Splicing factor 3B subunit 3 (Sf3b3) in Cricetulus griseus [G3HAF4]

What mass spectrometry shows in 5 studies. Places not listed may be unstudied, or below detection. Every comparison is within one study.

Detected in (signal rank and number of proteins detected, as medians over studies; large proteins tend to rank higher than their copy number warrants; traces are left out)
• CHO-K1GS cells — rank 98 of 4700 (1 study)
• CHO-K1 cells — rank 220 of 3000 (5 studies, 83 to 360)

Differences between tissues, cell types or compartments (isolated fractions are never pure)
• small extracellular vesicles vs microvesicles, late death phase — Cricetulus griseus CHO-K1 cells — quantified only in EV late death (n=2)